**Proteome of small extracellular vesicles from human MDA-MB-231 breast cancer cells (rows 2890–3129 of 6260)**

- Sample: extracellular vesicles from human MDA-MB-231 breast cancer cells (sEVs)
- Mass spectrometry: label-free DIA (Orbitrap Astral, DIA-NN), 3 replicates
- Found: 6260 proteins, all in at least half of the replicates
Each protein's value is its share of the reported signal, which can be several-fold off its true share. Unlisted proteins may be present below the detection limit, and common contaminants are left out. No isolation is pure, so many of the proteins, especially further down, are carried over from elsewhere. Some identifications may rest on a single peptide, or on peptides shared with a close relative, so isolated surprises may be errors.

| symbol | protein | abundance (ppm) | annotated in |
| --- | --- | --- | --- |
| KIF2A | Kinesin-like protein KIF2A | 26 | cytoplasm and cytoskeleton |
| VPS33B | Vacuolar protein sorting-associated protein 33B | 26 | late endosome membrane and lysosome |
| HAPLN1 | Hyaluronan and proteoglycan link protein 1 | 26 | secreted and extracellular space |
| TUBA3E | Tubulin alpha-3E chain | 26 | cytoplasm and cytoskeleton |
| BRK1 | Protein BRICK1 | 26 | cytoplasm and cytoskeleton |
| CPSF3 | Cleavage and polyadenylation specificity factor subunit 3 | 26 | nucleus |
| LSG1 | Large subunit GTPase 1 homolog | 26 | cytoplasm and endoplasmic reticulum |
| CDK17 | Cyclin-dependent kinase 17 | 26 |  |
| IFRD2 | Interferon-related developmental regulator 2 | 26 |  |
| LNPK | Endoplasmic reticulum junction formation protein lunapark | 26 | endoplasmic reticulum |
| STX2 | Syntaxin-2 | 26 | membrane |
| NLGN2 | Neuroligin-2 | 26 | cell membrane and postsynaptic cell membrane |
| CEP350 | Centrosome-associated protein 350 | 26 | cytoplasm and cytoskeleton |
| ABCF3 | ATP-binding cassette sub-family F member 3 | 26 |  |
| VPS50 | Syndetin | 26 | recycling endosome and membrane |
| COG5 | Conserved oligomeric Golgi complex subunit 5 | 26 | cytoplasm and cytosol |
| STIM1 | Stromal interaction molecule 1 | 26 | cell membrane and endoplasmic reticulum |
| ABCC5 | ATP-binding cassette sub-family C member 5 | 26 | basolateral cell membrane and Golgi |
| EPB41L1 | Band 4.1-like protein 1 | 26 | cytoplasm and cytoskeleton |
| COL7A1 | Collagen alpha-1(VII) chain | 26 | secreted and extracellular space |
| ACSL1 | Long-chain-fatty-acid--CoA ligase 1 | 26 | mitochondrion and peroxisome |
| PPP4R3A | Serine/threonine-protein phosphatase 4 regulatory subunit 3A | 26 | cytoplasm and cytoskeleton |
| DPP4 | Dipeptidyl peptidase 4 | 26 | secreted and cell membrane |
| VCPIP1 | Deubiquitinating protein VCPIP1 | 26 | nucleus and cytoplasm |
| SEC61A1 | Protein transport protein Sec61 subunit alpha isoform 1 | 26 | endoplasmic reticulum |
| TPRG1L | Tumor protein p63-regulated gene 1-like protein | 26 | cytoplasmic vesicle and secretory vesicle |
| PPIP5K2 | Inositol hexakisphosphate and diphosphoinositol-pentakisphosphate kinase 2 | 26 | cytoplasm and cytosol |
| MID1 | E3 ubiquitin-protein ligase Midline-1 | 26 | cytoplasm and cytoskeleton |
| EDNRB | Endothelin receptor type B | 26 | cell membrane |
| RFX1 | MHC class II regulatory factor RFX1 | 26 | nucleus |
| MALT1 | Mucosa-associated lymphoid tissue lymphoma translocation protein 1 | 26 | cytoplasm and perinuclear region |
| ATP7A | Copper-transporting ATPase 1 | 26 | Golgi and cell membrane |
| DNAJC1 | DnaJ homolog subfamily C member 1 | 26 | endoplasmic reticulum and nucleus |
| EIPR1 | EARP and GARP complex-interacting protein 1 | 26 | Golgi |
| DERPC | Decreased expression in renal and prostate cancer protein | 26 | nucleus |
| CTR9 | RNA polymerase-associated protein CTR9 homolog | 26 | nucleus |
| STK4 | Serine/threonine-protein kinase 4 | 26 | cytoplasm and nucleus |
| MRPS34 | Small ribosomal subunit protein mS34 | 26 | mitochondrion |
| DCTN2 | Dynactin subunit 2 | 26 | cytoplasm and cytoskeleton |
| TMEM106A | Transmembrane protein 106A | 26 | cell membrane |
| TGFBRAP1 | Transforming growth factor-beta receptor-associated protein 1 | 26 | cytoplasm and early endosome |
| SDE2 | Splicing regulator SDE2 | 25 | nucleus and cytoplasm |
| CLIC3 | Chloride intracellular channel protein 3 | 25 | nucleus and membrane |
| TYRO3 | Tyrosine-protein kinase receptor TYRO3 | 25 | cell membrane |
| NUDT3 | Diphosphoinositol polyphosphate phosphohydrolase 1 | 25 | cytoplasm and nucleus |
| TRIM56 | E3 ubiquitin-protein ligase TRIM56 | 25 | cytoplasm |
| ADRM1 | Proteasomal ubiquitin receptor ADRM1 | 25 | cytoplasm and nucleus |
| RABL6 | Rab-like protein 6 | 25 | cytoplasm and nucleus |
| SELENBP1 | Methanethiol oxidase | 25 | nucleus and cytoplasm |
| VPS26B | Vacuolar protein sorting-associated protein 26B | 25 | cytoplasm and membrane |
| POP1 | Ribonucleases P/MRP protein subunit POP1 | 25 | nucleus and nucleolus |
| RTCA | RNA 3'-terminal phosphate cyclase | 25 | nucleus and nucleoplasm |
| PPP1R12A | Protein phosphatase 1 regulatory subunit 12A | 25 | cytoplasm and cytoskeleton |
| MFSD12 | Major facilitator superfamily domain-containing protein 12 | 25 | melanosome membrane and lysosome |
| PDCD4 | Programmed cell death protein 4 | 25 | nucleus and cytoplasm |
| NR3C1 | Glucocorticoid receptor | 25 | cytoplasm and nucleus |
| UBXN1 | UBX domain-containing protein 1 | 25 | cytoplasm |
| APOBEC3B | DNA dC->dU-editing enzyme APOBEC-3B | 25 | nucleus |
| PIK3C2A | Phosphatidylinositol 4-phosphate 3-kinase C2 domain-containing subunit alpha | 25 | cell membrane and cytoplasmic vesicle |
| LPCAT2 | Lysophosphatidylcholine acyltransferase 2 | 25 | endoplasmic reticulum and Golgi |
| ZDHHC17 | Palmitoyltransferase ZDHHC17 | 25 | Golgi and cytoplasmic vesicle membrane |
| POLR3C | DNA-directed RNA polymerase III subunit RPC3 | 25 | nucleus |
| TTC13 | Tetratricopeptide repeat protein 13 | 25 |  |
| ARFRP1 | ADP-ribosylation factor-related protein 1 | 25 | Golgi |
| GRK2 | Beta-adrenergic receptor kinase 1 | 25 | cytoplasm and cell membrane |
| CENPB | Major centromere autoantigen B | 25 | nucleus and chromosome |
| GCLC | Glutamate--cysteine ligase catalytic subunit | 25 |  |
| RIN1 | Ras and Rab interactor 1 | 25 | cytoplasm and membrane |
| HELZ2 | 3'-5' exoribonuclease HELZ2 | 25 | cytoplasm |
| MRPL1 | Large ribosomal subunit protein uL1m | 25 | mitochondrion |
| UCK2 | Uridine-cytidine kinase 2 | 25 |  |
| KDM2A | Lysine-specific demethylase 2A | 25 | nucleus and nucleoplasm |
| KIF11 | Kinesin-like protein KIF11 | 25 | cytoplasm and cytoskeleton |
| PELP1 | Proline-, glutamic acid- and leucine-rich protein 1 | 25 | nucleus and nucleolus |
| CALCOCO2 | Calcium-binding and coiled-coil domain-containing protein 2 | 25 | cytoplasm and perinuclear region |
| CHST11 | Carbohydrate sulfotransferase 11 | 25 | Golgi |
| NUDT4 | Diphosphoinositol polyphosphate phosphohydrolase 2 | 25 | cytoplasm |
| SHKBP1 | SH3KBP1-binding protein 1 | 25 | lysosome |
| FOXK1 | Forkhead box protein K1 | 25 | nucleus and cytoplasm |
| HGH1 | Protein HGH1 homolog | 25 |  |
| NUP133 | Nuclear pore complex protein Nup133 | 25 | nucleus and nuclear pore complex |
| USP39 | Ubiquitin carboxyl-terminal hydrolase 39 | 25 | nucleus |
| IL17RA | Interleukin-17 receptor A | 25 | cell membrane and secreted |
| ORC3 | Origin recognition complex subunit 3 | 25 | nucleus and chromosome |
| TBC1D4 | TBC1 domain family member 4 | 25 | cytoplasm |
| UTP4 | U3 small nucleolar RNA-associated protein 4 homolog | 25 | nucleus and nucleolus |
| PPIL1 | Peptidyl-prolyl cis-trans isomerase-like 1 | 25 | nucleus |
| ABCC3 | ATP-binding cassette sub-family C member 3 | 25 | basolateral cell membrane and basal cell membrane |
| EEFSEC | Selenocysteine-specific elongation factor | 25 | cytoplasm and nucleus |
| USP25 | Ubiquitin carboxyl-terminal hydrolase 25 | 25 | cytoplasm and nucleus |
| RAB43 | Ras-related protein Rab-43 | 25 | cytoplasmic vesicle and phagosome |
| CDH1 | Cadherin-1 | 25 | cell junction and adherens junction |
| BHMT | Betaine--homocysteine S-methyltransferase 1 | 25 | cytoplasm and cytosol |
| EHD3 | EH domain-containing protein 3 | 25 | recycling endosome membrane and cell membrane |
| TWF1 | Twinfilin-1 | 25 | cytoplasm and cytoskeleton |
| VPS51 | Vacuolar protein sorting-associated protein 51 homolog | 25 | Golgi and recycling endosome |
| GTF2A1 | Transcription initiation factor IIA subunit 1 | 25 | nucleus |
| SPECC1L | Cytospin-A | 25 | cytoplasm and cytoskeleton |
| CCDC50 | Coiled-coil domain-containing protein 50 | 25 | cytoplasm |
| LBR | Delta(14)-sterol reductase LBR | 25 | nucleus and endoplasmic reticulum |
| SLC7A11 | Cystine/glutamate transporter | 25 | cell membrane and cell projection |
| FBXL12 | F-box/LRR-repeat protein 12 | 24 |  |
| DDX23 | Probable ATP-dependent RNA helicase DDX23 | 24 | nucleus and chromosome |
| GET4 | Golgi to ER traffic protein 4 homolog | 24 | cytoplasm and cytosol |
| ZPR1 | Zinc finger protein ZPR1 | 24 | nucleus and nucleolus |
| ADAMTSL4 | ADAMTS-like protein 4 | 24 | secreted and extracellular space |
| GTF2H4 | General transcription factor IIH subunit 4 | 24 | nucleus |
| ALG2 | Alpha-1,3/1,6-mannosyltransferase ALG2 | 24 | endoplasmic reticulum |
| EMC1 | ER membrane protein complex subunit 1 | 24 | endoplasmic reticulum |
| ASAP1 | Arf-GAP with SH3 domain, ANK repeat and PH domain-containing protein 1 | 24 | cytoplasm and membrane |
| METTL26 | Methyltransferase-like 26 | 24 |  |
| THADA | tRNA (32-2'-O)-methyltransferase regulator THADA | 24 |  |
| INPPL1 | Phosphatidylinositol 3,4,5-trisphosphate 5-phosphatase 2 | 24 | cytoplasm and cytosol |
| BLOC1S3 | Biogenesis of lysosome-related organelles complex 1 subunit 3 | 24 | cytoplasm |
| SMARCB1 | SWI/SNF-related matrix-associated actin-dependent regulator of chromatin subfamily B member 1 | 24 | nucleus |
| METTL16 | RNA N(6)-adenosine-methyltransferase METTL16 | 24 | nucleus and cytoplasm |
| PSMB2 | Proteasome subunit beta type-2 | 24 | cytoplasm and nucleus |
| HLA-DPA1 | HLA class II histocompatibility antigen, DP alpha 1 chain | 24 | cell membrane and endoplasmic reticulum |
| INTS1 | Integrator complex subunit 1 | 24 | nucleus |
| EXOSC3 | Exosome complex component RRP40 | 24 | cytoplasm and nucleus |
| CLASP2 | CLIP-associating protein 2 | 24 | cytoplasm and cytoskeleton |
| ADAR | Double-stranded RNA-specific adenosine deaminase | 24 | cytoplasm and nucleus |
| STS | Steryl-sulfatase | 24 | cytoplasmic vesicle and secretory vesicle |
| DDX60 | Probable ATP-dependent RNA helicase DDX60 | 24 | cytoplasm |
| TMSB10 | Thymosin beta-10 | 24 | cytoplasm and cytoskeleton |
| WLS | Protein wntless homolog | 24 | Golgi and cytoplasmic vesicle membrane |
| SYVN1 | E3 ubiquitin-protein ligase synoviolin | 24 | endoplasmic reticulum |
| INF2 | Inverted formin-2 | 24 | cytoplasm and perinuclear region |
| PDCD2L | Programmed cell death protein 2-like | 24 |  |
| SNX21 | Sorting nexin-21 | 24 | cytoplasmic vesicle membrane and early endosome membrane |
| EP400 | E1A-binding protein p400 | 24 | nucleus |
| MPG | DNA-3-methyladenine glycosylase | 24 | cytoplasm and mitochondrion |
| CHPF2 | Chondroitin sulfate glucuronyltransferase | 24 | Golgi |
| AK2 | Adenylate kinase 2, mitochondrial | 24 | mitochondrion |
| NUCB2 | Nucleobindin-2 | 24 | Golgi and membrane |
| CCNB1 | G2/mitotic-specific cyclin-B1 | 24 | cytoplasm and nucleus |
| DNAAF5 | Dynein axonemal assembly factor 5 | 24 | cytoplasm and dynein axonemal particle |
| HAUS5 | HAUS augmin-like complex subunit 5 | 24 | cytoplasm and cytoskeleton |
| SAAL1 | Protein SAAL1 | 24 | nucleus |
| STK39 | STE20/SPS1-related proline-alanine-rich protein kinase | 24 | cytoplasm and nucleus |
| PSMD10 | 26S proteasome non-ATPase regulatory subunit 10 | 24 | cytoplasm and nucleus |
| ST3GAL4 | CMP-N-acetylneuraminate-beta-galactosamide-alpha-2,3-sialyltransferase 4 | 24 | Golgi and secreted |
| PSMB9 | Proteasome subunit beta type-9 | 24 | cytoplasm and nucleus |
| CTSL | Procathepsin L | 24 | lysosome and apical cell membrane |
| YRDC | Threonylcarbamoyl-AMP synthase | 24 | cytoplasm and mitochondrion |
| PAG1 | Phosphoprotein associated with glycosphingolipid-enriched microdomains 1 | 24 | cell membrane |
| POTEI | POTE ankyrin domain family member I | 24 |  |
| ILVBL | 2-hydroxyacyl-CoA lyase 2 | 24 | endoplasmic reticulum |
| APPL2 | DCC-interacting protein 13-beta | 24 | early endosome membrane and nucleus |
| SMARCD2 | SWI/SNF-related matrix-associated actin-dependent regulator of chromatin subfamily D member 2 | 24 | nucleus |
| PDE8A | High affinity cAMP-specific and IBMX-insensitive 3',5'-cyclic phosphodiesterase 8A | 24 |  |
| PCYT1A | Choline-phosphate cytidylyltransferase A | 24 | cytoplasm and cytosol |
| CLDN7 | Claudin-7 | 24 | cell membrane and basolateral cell membrane |
| LRP6 | Low-density lipoprotein receptor-related protein 6 | 24 | cell membrane and endoplasmic reticulum |
| CLDN11 | Claudin-11 | 24 | cell junction and tight junction |
| USP47 | Ubiquitin carboxyl-terminal hydrolase 47 | 24 | cytoplasm |
| HDHD5 | Haloacid dehalogenase-like hydrolase domain-containing 5 | 24 |  |
| ERI1 | 3'-5' exoribonuclease 1 | 24 | cytoplasm and nucleus |
| MRPL39 | Large ribosomal subunit protein mL39 | 24 | mitochondrion |
| DBN1 | Drebrin | 24 | cytoplasm and cell projection |
| FNBP1 | Formin-binding protein 1 | 24 | cytoplasm and cytoskeleton |
| RGS20 | Regulator of G-protein signaling 20 | 24 | membrane and nucleus |
| GYG1 | Glycogenin-1 | 24 | cytoplasm and nucleus |
| C3P1 | Putative protein C3P1 | 24 |  |
| DUSP3 | Dual specificity protein phosphatase 3 | 24 | nucleus and cytoplasm |
| AGL | Glycogen debranching enzyme | 24 | cytoplasm |
| RFC3 | Replication factor C subunit 3 | 24 | nucleus |
| TRMT112 | Multifunctional methyltransferase subunit TRM112-like protein | 24 | nucleus and nucleoplasm |
| BTF3 | Transcription factor BTF3 | 24 | cytoplasm and nucleus |
| TMEM214 | Transmembrane protein 214 | 23 | endoplasmic reticulum |
| ITGA2B | Integrin alpha-IIb | 23 | membrane |
| USP6NL | USP6 N-terminal-like protein | 23 | Golgi and cytoplasmic vesicle |
| UBE2H | Ubiquitin-conjugating enzyme E2 H | 23 |  |
| DIMT1 | Dimethyladenosine transferase | 23 | nucleus and nucleoplasm |
| ETFA | Electron transfer flavoprotein subunit alpha, mitochondrial | 23 | mitochondrion |
| BACC1 | BPTF-associated chromatin complex component 1 | 23 | nucleus |
| NCBP3 | Nuclear cap-binding protein subunit 3 | 23 | nucleus and cytoplasm |
| GBP2 | Guanylate-binding protein 2 | 23 | cytoplasmic vesicle membrane and Golgi |
| OPTN | Optineurin | 23 | cytoplasm and perinuclear region |
| SERPINB6 | Serpin B6 | 23 | cytoplasm |
| SAFB | Scaffold attachment factor B1 | 23 | nucleus |
| TMSB4X | Thymosin beta-4 | 23 | cytoplasm and cytoskeleton |
| OGN | Mimecan | 23 | secreted and extracellular space |
| PEPD | Xaa-Pro dipeptidase | 23 |  |
| PARVB | Beta-parvin | 23 | cell junction and focal adhesion |
| LRCH3 | DISP complex protein LRCH3 | 23 | cytoplasm |
| ANXA8L1 | Annexin A8-like protein 1 | 23 |  |
| RBM4 | RNA-binding protein 4 | 23 | nucleus and nucleolus |
| KDSR | 3-ketodihydrosphingosine reductase | 23 | endoplasmic reticulum |
| MYLK | Myosin light chain kinase, smooth muscle | 23 | cytoplasm and cell projection |
| PLCD1 | 1-phosphatidylinositol 4,5-bisphosphate phosphodiesterase delta-1 | 23 |  |
| PRRC1 | Protein PRRC1 | 23 | Golgi and cytoplasm |
| IRGQ | Immunity-related GTPase family Q protein | 23 | lysosome and cytoplasmic vesicle |
| USP12 | Ubiquitin carboxyl-terminal hydrolase 12 | 23 | nucleus and cytoplasm |
| GSTK1 | Glutathione S-transferase kappa 1 | 23 | peroxisome |
| RPA2 | Replication protein A 32 kDa subunit | 23 | nucleus and pml body |
| VTI1A | Vesicle transport through interaction with t-SNAREs homolog 1A | 23 | cytoplasmic vesicle and Golgi |
| CHML | Rab proteins geranylgeranyltransferase component A 2 | 23 | cytoplasm and cytosol |
| PRG4 | Proteoglycan 4 | 23 | secreted |
| COPS5 | COP9 signalosome complex subunit 5 | 23 | cytoplasm and cytosol |
| EXOSC10 | Exosome complex component 10 | 23 | cytoplasm and nucleus |
| TTI1 | TELO2-interacting protein 1 homolog | 23 | cytoplasm |
| BCAR1 | Breast cancer anti-estrogen resistance protein 1 | 23 | cell junction and focal adhesion |
| MOB2 | MOB kinase activator 2 | 23 | nucleus and cytoplasm |
| NEDD1 | Protein NEDD1 | 23 | cytoplasm and cytoskeleton |
| LRRC1 | Leucine-rich repeat-containing protein 1 | 23 | cytoplasm and membrane |
| KIF3B | Kinesin-like protein KIF3B | 23 | cytoplasm and cytoskeleton |
| MROH1 | Maestro heat-like repeat-containing protein family member 1 | 23 | lysosome |
| SBF1 | Myotubularin-related protein 5 | 23 | cytoplasm and perinuclear region |
| ADD1 | Alpha-adducin | 23 | cytoplasm and cytoskeleton |
| NPC2 | NPC intracellular cholesterol transporter 2 | 23 | secreted and endoplasmic reticulum |
| TUBGCP6 | Gamma-tubulin complex component 6 | 23 | cytoplasm and cytoskeleton |
| IFT172 | Intraflagellar transport protein 172 homolog | 23 | cell projection and cilium |
| HAUS4 | HAUS augmin-like complex subunit 4 | 23 | cytoplasm and cytoskeleton |
| DHX8 | ATP-dependent RNA helicase DHX8 | 23 | nucleus |
| FUT11 | GDP-fucose protein O-fucosyltransferase 4 | 23 | endoplasmic reticulum |
| ZDHHC18 | Palmitoyltransferase ZDHHC18 | 23 | Golgi |
| FYN | Tyrosine-protein kinase Fyn | 23 | cytoplasm and nucleus |
| EIF1AD | Probable RNA-binding protein EIF1AD | 23 | nucleus |
| HEXA | Beta-hexosaminidase subunit alpha | 23 | lysosome |
| NUP37 | Nucleoporin Nup37 | 23 | chromosome and centromere |
| ZNRD2 | Protein ZNRD2 | 23 | cytoplasm |
| B3GAT3 | Galactosylgalactosylxylosylprotein 3-beta-glucuronosyltransferase 3 | 23 | Golgi |
| JCHAIN | Immunoglobulin J chain | 23 | secreted |
| COPS7B | COP9 signalosome complex subunit 7b | 23 | cytoplasm and nucleus |
| TCAF1 | TRPM8 channel-associated factor 1 | 23 | cell membrane |
| SREK1 | Splicing regulatory glutamine/lysine-rich protein 1 | 23 | nucleus |
| USP19 | Ubiquitin carboxyl-terminal hydrolase 19 | 23 | endoplasmic reticulum |
| IGF1R | Insulin-like growth factor 1 receptor | 23 | cell membrane |
| FHOD1 | FH1/FH2 domain-containing protein 1 | 22 | cytoplasm and cytoskeleton |
| DCTD | Deoxycytidylate deaminase | 22 |  |
| TBXA2R | Thromboxane A2 receptor | 22 | cell membrane |
| BIN1 | Myc box-dependent-interacting protein 1 | 22 | nucleus and cytoplasm |
| CLINT1 | Clathrin interactor 1 | 22 | cytoplasm and perinuclear region |
| UBAP1 | Ubiquitin-associated protein 1 | 22 | cytoplasm and cytosol |
| VCAN | Versican core protein | 22 | secreted and extracellular space |
| TXNDC15 | Thioredoxin domain-containing protein 15 | 22 | cell projection and cilium membrane |
| PTPN2 | Tyrosine-protein phosphatase non-receptor type 2 | 22 | endoplasmic reticulum and nucleus |
| HACD2 | Very-long-chain (3R)-3-hydroxyacyl-CoA dehydratase 2 | 22 | endoplasmic reticulum |
| UBE3A | Ubiquitin-protein ligase E3A | 22 | cytoplasm and nucleus |